Sdhb (Succinate dehydrogenase [ubiquinone] iron-sulfur subunit mitochondrial), Mesocricetus auratus [A0A1U8CE56]

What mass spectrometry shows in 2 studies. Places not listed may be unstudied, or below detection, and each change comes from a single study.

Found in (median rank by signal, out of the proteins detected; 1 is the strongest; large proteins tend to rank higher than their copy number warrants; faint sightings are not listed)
BHK-21 cells: no. 400 of 7000 (1 study)
inferior colliculus: no. 670 of 5000 (1 study)

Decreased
4 °C cold exposure vs 37 °C — hamster BHK-21 fibroblast cells — 1.7× (n=4)